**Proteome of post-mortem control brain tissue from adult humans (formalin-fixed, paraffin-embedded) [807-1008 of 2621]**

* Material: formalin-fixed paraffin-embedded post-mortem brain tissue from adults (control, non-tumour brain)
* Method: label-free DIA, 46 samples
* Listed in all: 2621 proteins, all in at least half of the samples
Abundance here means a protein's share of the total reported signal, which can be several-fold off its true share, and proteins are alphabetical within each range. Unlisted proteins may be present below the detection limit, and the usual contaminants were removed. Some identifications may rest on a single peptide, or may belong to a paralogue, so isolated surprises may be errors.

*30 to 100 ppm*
{"Gene": "ABHD12", "Accession": "Q8N2K0", "Protein name": "Lysophosphatidylserine lipase ABHD12"}
{"Gene": "ABI1", "Accession": "Q8IZP0", "Protein name": "Abl interactor 1"}
{"Gene": "ABR", "Accession": "Q12979", "Protein name": "Active breakpoint cluster region-related protein"}
{"Gene": "ACOT13", "Accession": "Q9NPJ3", "Protein name": "Acyl-coenzyme A thioesterase 13"}
{"Gene": "ADD3", "Accession": "Q9UEY8", "Protein name": "Gamma-adducin"}
{"Gene": "AFG3L2", "Accession": "Q9Y4W6", "Protein name": "Mitochondrial inner membrane m-AAA protease component AFG3L2"}
{"Gene": "AGL", "Accession": "P35573", "Protein name": "Glycogen debranching enzyme"}
{"Gene": "AHCYL1", "Accession": "O43865", "Protein name": "S-adenosylhomocysteine hydrolase-like protein 1"}
{"Gene": "AK2", "Accession": "P54819", "Protein name": "Adenylate kinase 2, mitochondrial"}
{"Gene": "AKAP12", "Accession": "Q02952", "Protein name": "A-kinase anchor protein 12"}
{"Gene": "ANXA4", "Accession": "P09525", "Protein name": "Annexin A4"}
{"Gene": "AP1B1", "Accession": "Q10567", "Protein name": "AP-1 complex subunit beta-1"}
{"Gene": "APOL2", "Accession": "Q9BQE5", "Protein name": "Apolipoprotein L2"}
{"Gene": "APPL2", "Accession": "Q8NEU8", "Protein name": "DCC-interacting protein 13-beta"}
{"Gene": "APRT", "Accession": "P07741", "Protein name": "Adenine phosphoribosyltransferase"}
{"Gene": "AQP4", "Accession": "P55087", "Protein name": "Aquaporin-4"}
{"Gene": "ARPC2", "Accession": "O15144", "Protein name": "Actin-related protein 2/3 complex subunit 2"}
{"Gene": "ARPC5L", "Accession": "Q9BPX5", "Protein name": "Actin-related protein 2/3 complex subunit 5-like protein"}
{"Gene": "ASAH1", "Accession": "Q13510", "Protein name": "Acid ceramidase"}
{"Gene": "ATM", "Accession": "Q13315", "Protein name": "Serine-protein kinase ATM"}
{"Gene": "ATP5PF", "Accession": "P18859", "Protein name": "ATP synthase peripheral stalk subunit F6, mitochondrial"}
{"Gene": "BDH2", "Accession": "Q9BUT1", "Protein name": "Dehydrogenase/reductase SDR family member 6"}
{"Gene": "BGN", "Accession": "P21810", "Protein name": "Biglycan"}
{"Gene": "BOLA2", "Accession": "Q9H3K6", "Protein name": "BolA-like protein 2"}
{"Gene": "BSCL2", "Accession": "Q96G97", "Protein name": "Seipin"}
{"Gene": "C3", "Accession": "P01024", "Protein name": "Complement C3"}
{"Gene": "CAP1", "Accession": "Q01518", "Protein name": "Adenylyl cyclase-associated protein 1"}
{"Gene": "CARMIL2", "Accession": "Q6F5E8", "Protein name": "Capping protein, Arp2/3 and myosin-I linker protein 2"}
{"Gene": "CCK", "Accession": "P06307", "Protein name": "Cholecystokinin"}
{"Gene": "CCT7", "Accession": "Q99832", "Protein name": "T-complex protein 1 subunit eta"}
{"Gene": "CLASP2", "Accession": "O75122", "Protein name": "CLIP-associating protein 2"}
{"Gene": "COL5A2", "Accession": "P05997", "Protein name": "Collagen alpha-2(V) chain"}
{"Gene": "COL6A2", "Accession": "P12110", "Protein name": "Collagen alpha-2(VI) chain"}
{"Gene": "COPB2", "Accession": "P35606", "Protein name": "Coatomer subunit beta'"}
{"Gene": "COPS4", "Accession": "Q9BT78", "Protein name": "COP9 signalosome complex subunit 4"}
{"Gene": "CORO1C", "Accession": "Q9ULV4", "Protein name": "Coronin-1C"}
{"Gene": "COTL1", "Accession": "Q14019", "Protein name": "Coactosin-like protein"}
{"Gene": "CPT1A", "Accession": "P50416", "Protein name": "Carnitine O-palmitoyltransferase 1, liver isoform"}
{"Gene": "CRK", "Accession": "P46108", "Protein name": "Adapter molecule crk"}
{"Gene": "CRKL", "Accession": "P46109", "Protein name": "Crk-like protein"}
{"Gene": "CRTAC1", "Accession": "Q9NQ79", "Protein name": "Cartilage acidic protein 1"}
{"Gene": "CTBP1", "Accession": "Q13363", "Protein name": "C-terminal-binding protein 1"}
{"Gene": "CTNNA2", "Accession": "P26232", "Protein name": "Catenin alpha-2"}
{"Gene": "CTNND2", "Accession": "Q9UQB3", "Protein name": "Catenin delta-2"}
{"Gene": "CTSB", "Accession": "P07858", "Protein name": "Cathepsin B"}
{"Gene": "CTTN", "Accession": "Q14247", "Protein name": "Src substrate cortactin"}
{"Gene": "DBNL", "Accession": "Q9UJU6", "Protein name": "Drebrin-like protein"}
{"Gene": "DDB1", "Accession": "Q16531", "Protein name": "DNA damage-binding protein 1"}
{"Gene": "DDOST", "Accession": "P39656", "Protein name": "Dolichyl-diphosphooligosaccharide--protein glycosyltransferase 48 kDa subunit"}
{"Gene": "DDT", "Accession": "P30046", "Protein name": "D-dopachrome decarboxylase"}
{"Gene": "DECR1", "Accession": "Q16698", "Protein name": "2,4-dienoyl-CoA reductase [(3E)-enoyl-CoA-producing], mitochondrial"}
{"Gene": "DIABLO", "Accession": "Q9NR28", "Protein name": "Diablo IAP-binding mitochondrial protein"}
{"Gene": "DKK3", "Accession": "Q9UBP4", "Protein name": "Dickkopf-related protein 3"}
{"Gene": "DLG2", "Accession": "Q15700", "Protein name": "Disks large homolog 2"}
{"Gene": "DMXL2", "Accession": "Q8TDJ6", "Protein name": "DmX-like protein 2"}
{"Gene": "DNASE2", "Accession": "O00115", "Protein name": "Deoxyribonuclease-2-alpha"}
{"Gene": "DPP3", "Accession": "Q9NY33", "Protein name": "Dipeptidyl peptidase 3"}
{"Gene": "DPP6", "Accession": "P42658", "Protein name": "A-type potassium channel modulatory protein DPP6"}
{"Gene": "DPP7", "Accession": "Q9UHL4", "Protein name": "Dipeptidyl peptidase 2"}
{"Gene": "DTD1", "Accession": "Q8TEA8", "Protein name": "D-aminoacyl-tRNA deacylase 1"}
{"Gene": "DUSP3", "Accession": "P51452", "Protein name": "Dual specificity protein phosphatase 3"}
{"Gene": "DUT", "Accession": "P33316", "Protein name": "Deoxyuridine 5'-triphosphate nucleotidohydrolase, mitochondrial"}
{"Gene": "DYNC1LI2", "Accession": "O43237", "Protein name": "Cytoplasmic dynein 1 light intermediate chain 2"}
{"Gene": "EEF1B2", "Accession": "P24534", "Protein name": "Elongation factor 1-beta"}
{"Gene": "EEF2", "Accession": "P13639", "Protein name": "Elongation factor 2"}
{"Gene": "EHD2", "Accession": "Q9NZN4", "Protein name": "EH domain-containing protein 2"}
{"Gene": "EHD3", "Accession": "Q9NZN3", "Protein name": "EH domain-containing protein 3"}
{"Gene": "EIPR1", "Accession": "Q53HC9", "Protein name": "EARP and GARP complex-interacting protein 1"}
{"Gene": "ENSA", "Accession": "O43768", "Protein name": "Alpha-endosulfine"}
{"Gene": "EPN1", "Accession": "Q9Y6I3", "Protein name": "Epsin-1"}
{"Gene": "EPRS1", "Accession": "P07814", "Protein name": "Bifunctional glutamate/proline--tRNA ligase"}
{"Gene": "ESD", "Accession": "P10768", "Protein name": "S-formylglutathione hydrolase"}
{"Gene": "EZR", "Accession": "P15311", "Protein name": "Ezrin"}
{"Gene": "FAHD2A", "Accession": "Q96GK7", "Protein name": "Oxaloacetate tautomerase FAHD2A, mitochondrial"}
{"Gene": "FN1", "Accession": "P02751", "Protein name": "Fibronectin"}
{"Gene": "G3BP2", "Accession": "Q9UN86", "Protein name": "Ras GTPase-activating protein-binding protein 2"}
{"Gene": "GDAP1", "Accession": "Q8TB36", "Protein name": "Ganglioside-induced differentiation-associated protein 1"}
{"Gene": "GLOD4", "Accession": "Q9HC38", "Protein name": "Glyoxalase domain-containing protein 4"}
{"Gene": "GLTP", "Accession": "Q9NZD2", "Protein name": "Glycolipid transfer protein"}
{"Gene": "GMFB", "Accession": "P60983", "Protein name": "Glia maturation factor beta"}
{"Gene": "GNA11", "Accession": "P29992", "Protein name": "Guanine nucleotide-binding protein subunit alpha-11"}
{"Gene": "GNB4", "Accession": "Q9HAV0", "Protein name": "Guanine nucleotide-binding protein subunit beta-4"}
{"Gene": "GNG2", "Accession": "P59768", "Protein name": "Guanine nucleotide-binding protein G(I)/G(S)/G(O) subunit gamma-2"}
{"Gene": "GPD1L", "Accession": "Q8N335", "Protein name": "Glycerol-3-phosphate dehydrogenase 1-like protein"}
{"Gene": "GPHN", "Accession": "Q9NQX3", "Protein name": "Gephyrin"}
{"Gene": "GRPEL1", "Accession": "Q9HAV7", "Protein name": "GrpE protein homolog 1, mitochondrial"}
{"Gene": "GSR", "Accession": "P00390", "Protein name": "Glutathione reductase, mitochondrial"}
{"Gene": "GUK1", "Accession": "Q16774", "Protein name": "Guanylate kinase"}
{"Gene": "HAPLN4", "Accession": "Q86UW8", "Protein name": "Hyaluronan and proteoglycan link protein 4"}
{"Gene": "HDGF", "Accession": "P51858", "Protein name": "Hepatoma-derived growth factor"}
{"Gene": "HNRNPA1", "Accession": "P09651", "Protein name": "Heterogeneous nuclear ribonucleoprotein A1"}
{"Gene": "HNRNPH3", "Accession": "P31942", "Protein name": "Heterogeneous nuclear ribonucleoprotein H3"}
{"Gene": "HNRNPL", "Accession": "P14866", "Protein name": "Heterogeneous nuclear ribonucleoprotein L"}
{"Gene": "HNRNPR", "Accession": "O43390", "Protein name": "Heterogeneous nuclear ribonucleoprotein R"}
{"Gene": "HP1BP3", "Accession": "Q5SSJ5", "Protein name": "Heterochromatin protein 1-binding protein 3"}
{"Gene": "HPX", "Accession": "P02790", "Protein name": "Hemopexin"}
{"Gene": "HRAS", "Accession": "P01112", "Protein name": "GTPase HRas"}
{"Gene": "HSD17B10", "Accession": "Q99714", "Protein name": "3-hydroxyacyl-CoA dehydrogenase type-2"}
{"Gene": "HSPB6", "Accession": "O14558", "Protein name": "Heat shock protein beta-6"}
{"Gene": "HYOU1", "Accession": "Q9Y4L1", "Protein name": "Hypoxia up-regulated protein 1"}
{"Gene": "IARS2", "Accession": "Q9NSE4", "Protein name": "Isoleucine--tRNA ligase, mitochondrial"}
{"Gene": "IDH3B", "Accession": "O43837", "Protein name": "Isocitrate dehydrogenase [NAD] subunit beta, mitochondrial"}
{"Gene": "IGKC", "Accession": "P01834", "Protein name": "Immunoglobulin kappa constant"}
{"Gene": "ILF3", "Accession": "Q12906", "Protein name": "Interleukin enhancer-binding factor 3"}
{"Gene": "IQSEC1", "Accession": "Q6DN90", "Protein name": "IQ motif and SEC7 domain-containing protein 1"}
{"Gene": "KCTD12", "Accession": "Q96CX2", "Protein name": "BTB/POZ domain-containing protein KCTD12"}
{"Gene": "KHDRBS1", "Accession": "Q07666", "Protein name": "KH domain-containing, RNA-binding, signal transduction-associated protein 1"}
{"Gene": "LANCL2", "Accession": "Q9NS86", "Protein name": "LanC-like protein 2"}
{"Gene": "LINGO1", "Accession": "Q96FE5", "Protein name": "Leucine-rich repeat and immunoglobulin-like domain-containing nogo receptor-interacting protein 1"}
{"Gene": "LIPE", "Accession": "Q05469", "Protein name": "Hormone-sensitive lipase"}
{"Gene": "LMNB1", "Accession": "P20700", "Protein name": "Lamin-B1"}
{"Gene": "LNPK", "Accession": "Q9C0E8", "Protein name": "Endoplasmic reticulum junction formation protein lunapark"}
{"Gene": "LSM3", "Accession": "P62310", "Protein name": "U6 snRNA-associated Sm-like protein LSm3"}
{"Gene": "MAP2K2", "Accession": "P36507", "Protein name": "Dual specificity mitogen-activated protein kinase kinase 2"}
{"Gene": "MATR3", "Accession": "P43243", "Protein name": "Matrin-3"}
{"Gene": "MCTS1", "Accession": "Q9ULC4", "Protein name": "Malignant T-cell-amplified sequence 1"}
{"Gene": "MVP", "Accession": "Q14764", "Protein name": "Major vault protein"}
{"Gene": "MYADM", "Accession": "Q96S97", "Protein name": "Myeloid-associated differentiation marker"}
{"Gene": "NADK2", "Accession": "Q4G0N4", "Protein name": "NAD kinase 2, mitochondrial"}
{"Gene": "NAGK", "Accession": "Q9UJ70", "Protein name": "N-acetyl-D-glucosamine kinase"}
{"Gene": "NAPA", "Accession": "P54920", "Protein name": "Alpha-soluble NSF attachment protein"}
{"Gene": "NAPG", "Accession": "Q99747", "Protein name": "Gamma-soluble NSF attachment protein"}
{"Gene": "NAXD", "Accession": "Q8IW45", "Protein name": "ATP-dependent (S)-NAD(P)H-hydrate dehydratase"}
{"Gene": "NCALD", "Accession": "P61601", "Protein name": "Neurocalcin-delta"}
{"Gene": "NCEH1", "Accession": "Q6PIU2", "Protein name": "Neutral cholesterol ester hydrolase 1"}
{"Gene": "NDUFA6", "Accession": "P56556", "Protein name": "NADH dehydrogenase [ubiquinone] 1 alpha subcomplex subunit 6"}
{"Gene": "NDUFA7", "Accession": "O95182", "Protein name": "NADH dehydrogenase [ubiquinone] 1 alpha subcomplex subunit 7"}
{"Gene": "NDUFB3", "Accession": "O43676", "Protein name": "NADH dehydrogenase [ubiquinone] 1 beta subcomplex subunit 3"}
{"Gene": "NECAB2", "Accession": "Q7Z6G3", "Protein name": "N-terminal EF-hand calcium-binding protein 2"}
{"Gene": "NECTIN1", "Accession": "Q15223", "Protein name": "Nectin-1"}
{"Gene": "NENF", "Accession": "Q9UMX5", "Protein name": "Neudesin"}
{"Gene": "NFS1", "Accession": "Q9Y697", "Protein name": "Cysteine desulfurase"}
{"Gene": "NINJ2", "Accession": "Q9NZG7", "Protein name": "Ninjurin-2"}
{"Gene": "NIT2", "Accession": "Q9NQR4", "Protein name": "Omega-amidase NIT2"}
{"Gene": "NTM", "Accession": "Q9P121", "Protein name": "Neurotrimin"}
{"Gene": "NUCB1", "Accession": "Q02818", "Protein name": "Nucleobindin-1"}
{"Gene": "NUCKS1", "Accession": "Q9H1E3", "Protein name": "Nuclear ubiquitous casein and cyclin-dependent kinase substrate 1"}
{"Gene": "OAT", "Accession": "P04181", "Protein name": "Ornithine aminotransferase, mitochondrial"}
{"Gene": "OLA1", "Accession": "Q9NTK5", "Protein name": "Obg-like ATPase 1"}
{"Gene": "P4HB", "Accession": "P07237", "Protein name": "Protein disulfide-isomerase"}
{"Gene": "PACS1", "Accession": "Q6VY07", "Protein name": "Phosphofurin acidic cluster sorting protein 1"}
{"Gene": "PARP1", "Accession": "P09874", "Protein name": "Poly [ADP-ribose] polymerase 1"}
{"Gene": "PDCD6IP", "Accession": "Q8WUM4", "Protein name": "Programmed cell death 6-interacting protein"}
{"Gene": "PDE2A", "Accession": "O00408", "Protein name": "cGMP-dependent 3',5'-cyclic phosphodiesterase"}
{"Gene": "PDIA4", "Accession": "P13667", "Protein name": "Protein disulfide-isomerase A4"}
{"Gene": "PDIA6", "Accession": "Q15084", "Protein name": "Protein disulfide-isomerase A6"}
{"Gene": "PEF1", "Accession": "Q9UBV8", "Protein name": "Peflin"}
{"Gene": "PFDN1", "Accession": "O60925", "Protein name": "Prefoldin subunit 1"}
{"Gene": "PGP", "Accession": "A6NDG6", "Protein name": "Glycerol-3-phosphate phosphatase"}
{"Gene": "PITHD1", "Accession": "Q9GZP4", "Protein name": "PITH domain-containing protein 1"}
{"Gene": "PLIN3", "Accession": "O60664", "Protein name": "Perilipin-3"}
{"Gene": "PLXNA4", "Accession": "Q9HCM2", "Protein name": "Plexin-A4"}
{"Gene": "PMVK", "Accession": "Q15126", "Protein name": "Phosphomevalonate kinase"}
{"Gene": "POTEKP", "Accession": "Q9BYX7", "Protein name": "Putative beta-actin-like protein 3"}
{"Gene": "PPP2R2A", "Accession": "P63151", "Protein name": "Serine/threonine-protein phosphatase 2A 55 kDa regulatory subunit B alpha isoform"}
{"Gene": "PSMB4", "Accession": "P28070", "Protein name": "Proteasome subunit beta type-4"}
{"Gene": "PSMC1", "Accession": "P62191", "Protein name": "26S proteasome regulatory subunit 4"}
{"Gene": "PSMD9", "Accession": "O00233", "Protein name": "26S proteasome non-ATPase regulatory subunit 9"}
{"Gene": "PTPRD", "Accession": "P23468", "Protein name": "Receptor-type tyrosine-protein phosphatase delta"}
{"Gene": "RABGGTA", "Accession": "Q92696", "Protein name": "Geranylgeranyl transferase type-2 subunit alpha"}
{"Gene": "RASAL1", "Accession": "O95294", "Protein name": "RasGAP-activating-like protein 1"}
{"Gene": "RPL14", "Accession": "P50914", "Protein name": "Large ribosomal subunit protein eL14"}
{"Gene": "RPL4", "Accession": "P36578", "Protein name": "Large ribosomal subunit protein uL4"}
{"Gene": "RPLP2", "Accession": "P05387", "Protein name": "Large ribosomal subunit protein P2"}
{"Gene": "RPS16", "Accession": "P62249", "Protein name": "Small ribosomal subunit protein uS9"}
{"Gene": "RPS5", "Accession": "P46782", "Protein name": "Small ribosomal subunit protein uS7"}
{"Gene": "RTCB", "Accession": "Q9Y3I0", "Protein name": "RNA-splicing ligase RtcB homolog"}
{"Gene": "S100A13", "Accession": "Q99584", "Protein name": "Protein S100-A13"}
{"Gene": "SAMM50", "Accession": "Q9Y512", "Protein name": "Sorting and assembly machinery component 50 homolog"}
{"Gene": "SARS1", "Accession": "P49591", "Protein name": "Serine--tRNA ligase, cytoplasmic"}
{"Gene": "SERPINA1", "Accession": "P01009", "Protein name": "Alpha-1-antitrypsin"}
{"Gene": "SERPINA3", "Accession": "P01011", "Protein name": "Alpha-1-antichymotrypsin"}
{"Gene": "SF3B3", "Accession": "Q15393", "Protein name": "Splicing factor 3B subunit 3"}
{"Gene": "SLIRP", "Accession": "Q9GZT3", "Protein name": "SRA stem-loop-interacting RNA-binding protein, mitochondrial"}
{"Gene": "SMARCC1", "Accession": "Q92922", "Protein name": "SWI/SNF complex subunit SMARCC1"}
{"Gene": "SRCIN1", "Accession": "Q9C0H9", "Protein name": "SRC kinase signaling inhibitor 1"}
{"Gene": "SRM", "Accession": "P19623", "Protein name": "Spermidine synthase"}
{"Gene": "SRSF6", "Accession": "Q13247", "Protein name": "Serine/arginine-rich splicing factor 6"}
{"Gene": "SSBP1", "Accession": "Q04837", "Protein name": "Single-stranded DNA-binding protein, mitochondrial"}
{"Gene": "STX12", "Accession": "Q86Y82", "Protein name": "Syntaxin-12"}
{"Gene": "SUCLG1", "Accession": "P53597", "Protein name": "Succinate--CoA ligase [ADP/GDP-forming] subunit alpha, mitochondrial"}
{"Gene": "TFG", "Accession": "Q92734", "Protein name": "Protein TFG"}
{"Gene": "TIMM8A", "Accession": "O60220", "Protein name": "Mitochondrial import inner membrane translocase subunit Tim8 A"}
{"Gene": "TIPRL", "Accession": "O75663", "Protein name": "TIP41-like protein"}
{"Gene": "TMOD2", "Accession": "Q9NZR1", "Protein name": "Tropomodulin-2"}
{"Gene": "TOLLIP", "Accession": "Q9H0E2", "Protein name": "Toll-interacting protein"}
{"Gene": "TOM1", "Accession": "O60784", "Protein name": "Target of Myb1 membrane trafficking protein"}
{"Gene": "TPM3", "Accession": "P06753", "Protein name": "Tropomyosin alpha-3 chain"}
{"Gene": "TRIM2", "Accession": "Q9C040", "Protein name": "Tripartite motif-containing protein 2"}
{"Gene": "TTC1", "Accession": "Q99614", "Protein name": "Tetratricopeptide repeat protein 1"}
{"Gene": "TUBA8", "Accession": "Q9NY65", "Protein name": "Tubulin alpha-8 chain"}
{"Gene": "TXNDC17", "Accession": "Q9BRA2", "Protein name": "Thioredoxin domain-containing protein 17"}
{"Gene": "TXNL1", "Accession": "O43396", "Protein name": "Thioredoxin-like protein 1"}
{"Gene": "UBE2K", "Accession": "P61086", "Protein name": "Ubiquitin-conjugating enzyme E2 K"}
{"Gene": "UBE2M", "Accession": "P61081", "Protein name": "NEDD8-conjugating enzyme Ubc12"}
{"Gene": "ULK3", "Accession": "Q6PHR2", "Protein name": "Serine/threonine-protein kinase ULK3"}
{"Gene": "VAT1L", "Accession": "Q9HCJ6", "Protein name": "Synaptic vesicle membrane protein VAT-1 homolog-like"}
{"Gene": "VPS26A", "Accession": "O75436", "Protein name": "Vacuolar protein sorting-associated protein 26A"}
{"Gene": "VPS26B", "Accession": "Q4G0F5", "Protein name": "Vacuolar protein sorting-associated protein 26B"}
{"Gene": "WASL", "Accession": "O00401", "Protein name": "Actin nucleation-promoting factor WASL"}
{"Gene": "WDR13", "Accession": "Q9H1Z4", "Protein name": "WD repeat-containing protein 13"}
{"Gene": "XRCC5", "Accession": "P13010", "Protein name": "X-ray repair cross-complementing protein 5"}